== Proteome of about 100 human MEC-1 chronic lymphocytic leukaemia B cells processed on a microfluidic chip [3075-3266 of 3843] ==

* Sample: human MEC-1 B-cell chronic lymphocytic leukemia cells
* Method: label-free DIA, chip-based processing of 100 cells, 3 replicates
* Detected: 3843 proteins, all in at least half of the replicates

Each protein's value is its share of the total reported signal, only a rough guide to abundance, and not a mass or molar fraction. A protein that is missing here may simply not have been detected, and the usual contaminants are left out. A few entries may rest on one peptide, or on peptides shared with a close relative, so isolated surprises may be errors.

V-type proton ATPase subunit C 1 (ATP6V1C1) [P21283]: 16 ppm; Testis-expressed protein 30 (TEX30) [Q5JUR7]: 16 ppm, found in 2 of 3; Transcription termination factor 1 (TTF1) [Q15361]: 16 ppm; Histidine--tRNA ligase, mitochondrial (HARS2) [P49590]: 16 ppm, found in 2 of 3; Uncharacterized protein KIAA1143 (KIAA1143) [Q96AT1]: 16 ppm, found in 2 of 3; NAD(P)H dehydrogenase [quinone] 1 (NQO1) [P15559]: 16 ppm; Proteasome subunit beta type-10 (PSMB10) [P40306]: 16 ppm; Protein SCAF11 (SCAF11) [Q99590]: 16 ppm; Coilin (COIL) [P38432]: 16 ppm; OCIA domain-containing protein 2 (OCIAD2) [Q56VL3]: 16 ppm; Ganglioside GM2 activator (GM2A) [P17900]: 16 ppm, found in 2 of 3; 26S proteasome non-ATPase regulatory subunit 10 (PSMD10) [O75832]: 16 ppm, found in 2 of 3; Chitinase domain-containing protein 1 (CHID1) [Q9BWS9]: 16 ppm, found in 2 of 3; DnaJ homolog subfamily B member 12 (DNAJB12) [Q9NXW2]: 16 ppm; Solute carrier family 35 member F3 (SLC35F3) [Q8IY50]: 16 ppm, found in 2 of 3; Serine/threonine-protein phosphatase 2B catalytic subunit gamma isoform (PPP3CC) [P48454]: 16 ppm; Mitotic spindle assembly checkpoint protein MAD1 (MAD1L1) [Q9Y6D9]: 16 ppm; Remodeling and spacing factor 1 (RSF1) [Q96T23]: 16 ppm; GPALPP motifs-containing protein 1 (GPALPP1) [Q8IXQ4]: 16 ppm, found in 2 of 3; Multiple myeloma tumor-associated protein 2 (MMTAG2) [Q9BU76]: 16 ppm, found in 2 of 3; 2-aminoethanethiol dioxygenase (ADO) [Q96SZ5]: 16 ppm, found in 2 of 3; COMM domain-containing protein 3 (COMMD3) [Q9UBI1]: 16 ppm, found in 2 of 3; Beta/gamma crystallin domain-containing protein 1 (CRYBG1) [Q9Y4K1]: 16 ppm, found in 2 of 3; Cytokine receptor-like factor 3 (CRLF3) [Q8IUI8]: 16 ppm; MIT domain-containing protein 1 (MITD1) [Q8WV92]: 16 ppm, found in 2 of 3; Spliceosome-associated protein CWC27 homolog (CWC27) [Q6UX04]: 16 ppm; E3 ubiquitin-protein ligase RBBP6 (RBBP6) [Q7Z6E9]: 16 ppm, found in 2 of 3.
Macrophage-capping protein (CAPG) [P40121]: 15 ppm, found in 2 of 3; Armadillo repeat-containing protein 8 (ARMC8) [Q8IUR7]: 15 ppm; Nuclear factor of activated T-cells, cytoplasmic 2 (NFATC2) [Q13469]: 15 ppm; 7SK snRNA methylphosphate capping enzyme (MEPCE) [Q7L2J0]: 15 ppm, found in 2 of 3; COP9 signalosome complex subunit 6 (COPS6) [Q7L5N1]: 15 ppm; S-adenosylhomocysteine hydrolase-like protein 1 (AHCYL1) [O43865]: 15 ppm, found in 2 of 3; Chromodomain-helicase-DNA-binding protein 8 (CHD8) [Q9HCK8]: 15 ppm; Gem-associated protein 2 (GEMIN2) [O14893]: 15 ppm; 40-kDa huntingtin-associated protein (F8A1) [P23610]: 15 ppm, found in 2 of 3; Centromere/kinetochore protein zw10 homolog (ZW10) [O43264]: 15 ppm, found in 2 of 3; Ubiquinol-cytochrome c reductase complex assembly factor 1 (UQCC1) [Q9NVA1]: 15 ppm, found in 2 of 3; Small ribosomal subunit protein mS35 (MRPS35) [P82673]: 15 ppm; Protein-lysine N-trimethyltransferase SMYD5 (SMYD5) [Q6GMV2]: 15 ppm, found in 2 of 3; Inverted formin-2 (INF2) [Q27J81]: 15 ppm, found in 2 of 3; Serine/threonine-protein phosphatase 2A 65 kDa regulatory subunit A beta isoform (PPP2R1B) [P30154]: 15 ppm, found in 2 of 3; Calmodulin-regulated spectrin-associated protein 1 (CAMSAP1) [Q5T5Y3]: 15 ppm; Calcium/calmodulin-dependent protein kinase type IV (CAMK4) [Q16566]: 15 ppm, found in 2 of 3; Nuclear ubiquitous casein and cyclin-dependent kinase substrate 1 (NUCKS1) [Q9H1E3]: 15 ppm; Capping protein, Arp2/3 and myosin-I linker protein 2 (CARMIL2) [Q6F5E8]: 15 ppm, found in 2 of 3; GATOR2 complex protein MIOS (MIOS) [Q9NXC5]: 15 ppm; Palmitoyltransferase ZDHHC20 (ZDHHC20) [Q5W0Z9]: 15 ppm, found in 2 of 3; Serine/threonine-protein kinase VRK3 (VRK3) [Q8IV63]: 15 ppm, found in 2 of 3; GRIP1-associated protein 1 (GRIPAP1) [Q4V328]: 15 ppm; Serine/arginine-rich splicing factor 4 (SRSF4) [Q08170]: 15 ppm; GTP-binding protein Rheb (RHEB) [Q15382]: 15 ppm; Serine/threonine-protein kinase MARK2 (MARK2) [Q7KZI7]: 15 ppm, found in 2 of 3; BAG family molecular chaperone regulator 3 (BAG3) [O95817]: 15 ppm, found in 2 of 3.
Small ribosomal subunit protein uS10m (MRPS10) [P82664]: 15 ppm, found in 2 of 3; U5 small nuclear ribonucleoprotein TSSC4 (TSSC4) [Q9Y5U2]: 15 ppm; Interferon regulatory factor 3 (IRF3) [Q14653]: 15 ppm, found in 2 of 3; Cap-specific mRNA (nucleoside-2'-O-)-methyltransferase 1 (CMTR1) [Q8N1G2]: 15 ppm; Adhesion G protein-coupled receptor E5 (ADGRE5) [P48960]: 15 ppm, found in 2 of 3; Cyclin-dependent kinase 12 (CDK12) [Q9NYV4]: 15 ppm; Leucine carboxyl methyltransferase 1 (LCMT1) [Q9UIC8]: 15 ppm, found in 2 of 3; Sarcolemmal membrane-associated protein (SLMAP) [Q14BN4]: 15 ppm; Methionine aminopeptidase 2 (METAP2) [P50579]: 15 ppm; Syntaxin-10 (STX10) [O60499]: 15 ppm; ADP-ribosylation factor GTPase-activating protein 1 (ARFGAP1) [Q8N6T3]: 15 ppm; Nonsense-mediated mRNA decay factor SMG9 (SMG9) [Q9H0W8]: 15 ppm; Putative DENN domain-containing protein 10 B (DENND10P1/DENND10) [Q6NSW5]: 15 ppm, found in 2 of 3; Tubulin-specific chaperone E (TBCE) [Q15813]: 15 ppm, found in 2 of 3; Protein DENND6A (DENND6A) [Q8IWF6]: 15 ppm; tRNA endonuclease ANKZF1 (ANKZF1) [Q9H8Y5]: 15 ppm, found in 2 of 3; Regulator of microtubule dynamics protein 1 (RMDN1) [Q96DB5]: 15 ppm; Lipoamide acyltransferase component of branched-chain alpha-keto acid dehydrogenase complex, mitochondrial (DBT) [P11182]: 15 ppm, found in 2 of 3; DNA primase large subunit (PRIM2) [P49643]: 15 ppm; Adrenocortical dysplasia protein homolog (ACD) [Q96AP0]: 15 ppm; Signal peptidase complex catalytic subunit SEC11C (SEC11C) [Q9BY50]: 15 ppm; PAS domain-containing serine/threonine-protein kinase (PASK) [Q96RG2]: 15 ppm; Transmembrane protein 263 (TMEM263) [Q8WUH6]: 15 ppm, found in 2 of 3; DDB1- and CUL4-associated factor 16 (DCAF16) [Q9NXF7]: 15 ppm, found in 2 of 3; Microtubule-associated protein 1S (MAP1S) [Q66K74]: 15 ppm; Citron Rho-interacting kinase (CIT) [O14578]: 15 ppm; Protein EVI2B (EVI2B) [P34910]: 15 ppm, found in 2 of 3.
Exportin-T (XPOT) [O43592]: 15 ppm, found in 2 of 3; Protein VAC14 homolog (VAC14) [Q08AM6]: 15 ppm; Phosphatidylinositol 3,4,5-trisphosphate-dependent Rac exchanger 1 protein (PREX1) [Q8TCU6]: 15 ppm, found in 2 of 3; Arf-GAP with Rho-GAP domain, ANK repeat and PH domain-containing protein 1 (ARAP1) [Q96P48]: 14 ppm, found in 2 of 3; Ras GTPase-activating protein 3 (RASA3) [Q14644]: 14 ppm, found in 2 of 3; Spermine synthase (SMS) [P52788]: 14 ppm; SWI/SNF complex subunit SMARCC2 (SMARCC2) [Q8TAQ2]: 14 ppm; NEDD8-activating enzyme E1 regulatory subunit (NAE1) [Q13564]: 14 ppm; Unconventional myosin-IXb (MYO9B) [Q13459]: 14 ppm; Protein FAM76B (FAM76B) [Q5HYJ3]: 14 ppm, found in 2 of 3; Nucleolar protein 12 (NOL12) [Q9UGY1]: 14 ppm; BAR/IMD domain-containing adapter protein 2-like 1 (BAIAP2L1) [Q9UHR4]: 14 ppm, found in 2 of 3; Rho GTPase-activating protein 4 (ARHGAP4) [P98171]: 14 ppm; rRNA methyltransferase 3, mitochondrial (MRM3) [Q9HC36]: 14 ppm, found in 2 of 3; G patch domain-containing protein 11 (GPATCH11) [Q8N954]: 14 ppm, found in 2 of 3; ATP-dependent RNA helicase SUPV3L1, mitochondrial (SUPV3L1) [Q8IYB8]: 14 ppm; Translation initiation factor eIF2B subunit beta (EIF2B2) [P49770]: 14 ppm; Guanine nucleotide-binding protein-like 3-like protein (GNL3L) [Q9NVN8]: 14 ppm, found in 2 of 3; Actin-related protein 8 (ACTR8) [Q9H981]: 14 ppm, found in 2 of 3; tRNA (guanine-N(7)-)-methyltransferase (METTL1) [Q9UBP6]: 14 ppm; Nucleobindin-2 (NUCB2) [P80303]: 14 ppm, found in 2 of 3; DNA replication complex GINS protein PSF3 (GINS3) [Q9BRX5]: 14 ppm, found in 2 of 3; Gamma-tubulin complex component 3 (TUBGCP3) [Q96CW5]: 14 ppm, found in 2 of 3; Membrane-associated tyrosine- and threonine-specific cdc2-inhibitory kinase (PKMYT1) [Q99640]: 14 ppm, found in 2 of 3; Mediator of DNA damage checkpoint protein 1 (MDC1) [Q14676]: 14 ppm; NF-kappa-B inhibitor beta (NFKBIB) [Q15653]: 14 ppm; Bublin coiled-coil protein (BBLN) [Q9BUW7]: 14 ppm.
Mitochondrial glutamate carrier 2 (SLC25A18/SLC25A22) [Q9H1K4]: 14 ppm, found in 2 of 3; eEF1A lysine and N-terminal methyltransferase (METTL13) [Q8N6R0]: 14 ppm, found in 2 of 3; ADP-ribosylation factor-binding protein GGA3 (GGA3) [Q9NZ52]: 14 ppm; Protein furry homolog-like (FRYL) [O94915]: 14 ppm; Superkiller complex protein 3 (SKIC3) [Q6PGP7]: 14 ppm; V-type proton ATPase subunit E 1 (ATP6V1E1) [P36543]: 14 ppm; Lysine-specific demethylase 4B (KDM4B) [O94953]: 14 ppm; WD repeat-containing protein 48 (WDR48) [Q8TAF3]: 14 ppm; Rab GTPase-binding effector protein 2 (RABEP2) [Q9H5N1]: 14 ppm; Importin subunit alpha-4 (KPNA3) [O00505]: 14 ppm, found in 2 of 3; General transcription factor IIF subunit 1 (GTF2F1) [P35269]: 14 ppm; Exocyst complex component 5 (EXOC5) [O00471]: 14 ppm, found in 2 of 3; Peroxisomal biogenesis factor 3 (PEX3) [P56589]: 14 ppm; E3 ubiquitin-protein ligase TRIM56 (TRIM56) [Q9BRZ2]: 14 ppm; Ubiquinol-cytochrome c reductase complex assembly factor 5 (UQCC5) [Q8WVI0]: 14 ppm, found in 2 of 3; Frataxin, mitochondrial (FXN) [Q16595]: 14 ppm, found in 2 of 3; Linker for activation of T-cells family member 2 (LAT2) [Q9GZY6]: 14 ppm, found in 2 of 3; Ataxin-2 (ATXN2) [Q99700]: 14 ppm, found in 2 of 3; Protein timeless homolog (TIMELESS) [Q9UNS1]: 14 ppm, found in 2 of 3; Stromal membrane-associated protein 1 (SMAP1) [Q8IYB5]: 14 ppm, found in 2 of 3; PIH1 domain-containing protein 1 (PIH1D1) [Q9NWS0]: 14 ppm; G/T mismatch-specific thymine DNA glycosylase (TDG) [Q13569]: 14 ppm; Dynein light chain Tctex-type 1 (DYNLT1) [P63172]: 14 ppm, found in 2 of 3; Centromere protein M (CENPM) [Q9NSP4]: 14 ppm; GPI-anchor transamidase (PIGK) [Q92643]: 14 ppm, found in 2 of 3; Mesoderm induction early response protein 1 (MIER1) [Q8N108]: 14 ppm; Integrator complex subunit 3 (INTS3) [Q68E01]: 14 ppm.
Zinc finger CCHC domain-containing protein 9 (ZCCHC9) [Q8N567]: 14 ppm, found in 2 of 3; FAD-dependent oxidoreductase domain-containing protein 1 (FOXRED1) [Q96CU9]: 14 ppm, found in 2 of 3; Methionine synthase (MTR) [Q99707]: 14 ppm; Sphingomyelin phosphodiesterase 4 (SMPD4) [Q9NXE4]: 14 ppm, found in 2 of 3; DDB1- and CUL4-associated factor 1 (DCAF1) [Q9Y4B6]: 14 ppm, found in 2 of 3; Ribosomal RNA-processing protein 7 homolog A (RRP7A) [Q9Y3A4]: 14 ppm, found in 2 of 3; Ubiquitin-associated domain-containing protein 1 (UBAC1) [Q9BSL1]: 14 ppm, found in 2 of 3; Lipid scramblase CLPTM1L (CLPTM1L) [Q96KA5]: 14 ppm, found in 2 of 3; Zinc finger protein 148 (ZNF148) [Q9UQR1]: 14 ppm; Epsin-1 (EPN1) [Q9Y6I3]: 14 ppm, found in 2 of 3; Tyrosine-protein kinase Fyn (FYN) [P06241]: 14 ppm, found in 2 of 3; Sodium-coupled neutral amino acid symporter 1 (SLC38A1) [Q9H2H9]: 14 ppm, found in 2 of 3; HEAT repeat-containing protein 3 (HEATR3) [Q7Z4Q2]: 14 ppm; Phosducin-like protein (PDCL) [Q13371]: 14 ppm, found in 2 of 3; Chromodomain-helicase-DNA-binding protein 7 (CHD7) [Q9P2D1]: 14 ppm, found in 2 of 3; Reticulocalbin-2 (RCN2) [Q14257]: 14 ppm, found in 2 of 3; Rho guanine nucleotide exchange factor 18 (ARHGEF18) [Q6ZSZ5]: 14 ppm, found in 2 of 3; Transcription initiation factor IIE subunit beta (GTF2E2) [P29084]: 14 ppm, found in 2 of 3; von Willebrand factor A domain-containing protein 8 (VWA8) [A3KMH1]: 14 ppm, found in 2 of 3; Coiled-coil domain-containing protein 93 (CCDC93) [Q567U6]: 14 ppm, found in 2 of 3; 3-keto-steroid reductase/17-beta-hydroxysteroid dehydrogenase 7 (HSD17B7) [P56937]: 13 ppm, found in 2 of 3; Serpin H1 (SERPINH1) [P50454]: 13 ppm, found in 2 of 3; Mitochondrial import inner membrane translocase subunit Tim29 (TIMM29) [Q9BSF4]: 13 ppm; Protein transport protein Sec23A (SEC23A) [Q15436]: 13 ppm; Actin-histidine N-methyltransferase (SETD3) [Q86TU7]: 13 ppm, found in 2 of 3; Cilia- and flagella-associated protein 298 (CFAP298) [P57076]: 13 ppm; CLIP-associating protein 1 (CLASP1) [Q7Z460]: 13 ppm.
Breast cancer metastasis-suppressor 1 (BRMS1) [Q9HCU9]: 13 ppm, found in 2 of 3; Melanoma-associated antigen D2 (MAGED2) [Q9UNF1]: 13 ppm, found in 2 of 3; N-acetylglucosamine-6-phosphate deacetylase (AMDHD2) [Q9Y303]: 13 ppm, found in 2 of 3; Carnitine O-palmitoyltransferase 2, mitochondrial (CPT2) [P23786]: 13 ppm; Kinase suppressor of Ras 1 (KSR1) [Q8IVT5]: 13 ppm, found in 2 of 3; Chromosome-associated kinesin KIF4A (KIF4A) [O95239]: 13 ppm; Paladin (PALD1) [Q9ULE6]: 13 ppm, found in 2 of 3; Lysophosphatidylcholine acyltransferase 1 (LPCAT1) [Q8NF37]: 13 ppm; Complex I assembly factor TIMMDC1, mitochondrial (TIMMDC1) [Q9NPL8]: 13 ppm; Death domain-associated protein 6 (DAXX) [Q9UER7]: 13 ppm, found in 2 of 3; Origin recognition complex subunit 6 (ORC6) [Q9Y5N6]: 13 ppm; BRCA1-associated protein (BRAP) [Q7Z569]: 13 ppm, found in 2 of 3; Bifunctional 3'-phosphoadenosine 5'-phosphosulfate synthase 1 (PAPSS1) [O43252]: 13 ppm, found in 2 of 3; Ubiquitin conjugation factor E4 A (UBE4A) [Q14139]: 13 ppm, found in 2 of 3; PCI domain-containing protein 2 (PCID2) [Q5JVF3]: 13 ppm, found in 2 of 3; CCR4-NOT transcription complex subunit 7 (CNOT7) [Q9UIV1]: 13 ppm; DnaJ homolog subfamily C member 13 (DNAJC13) [O75165]: 13 ppm; Chaperone Ric-8A (RIC8A) [Q9NPQ8]: 13 ppm; Rab5 GDP/GTP exchange factor (RABGEF1) [Q9UJ41]: 13 ppm, found in 2 of 3; Exocyst complex component 4 (EXOC4) [Q96A65]: 13 ppm; Signaling threshold-regulating transmembrane adapter 1 (SIT1) [Q9Y3P8]: 13 ppm; Nucleolar MIF4G domain-containing protein 1 (NOM1) [Q5C9Z4]: 13 ppm; Intraflagellar transport protein 25 homolog (IFT25) [Q9Y547]: 13 ppm, found in 2 of 3; Recombining binding protein suppressor of hairless (RBPJ) [Q06330]: 13 ppm, found in 2 of 3; Inhibitor of nuclear factor kappa-B kinase-interacting protein (IKBIP) [Q70UQ0]: 13 ppm; Interferon regulatory factor 2-binding protein 1 (IRF2BP1) [Q8IU81]: 13 ppm, found in 2 of 3; 3'-5' RNA helicase YTHDC2 (YTHDC2) [Q9H6S0]: 13 ppm.
BLOC-2 complex member HPS6 (HPS6) [Q86YV9]: 13 ppm; DNA/RNA-binding protein KIN17 (KIN) [O60870]: 13 ppm, found in 2 of 3; Nicastrin (NCSTN) [Q92542]: 13 ppm, found in 2 of 3.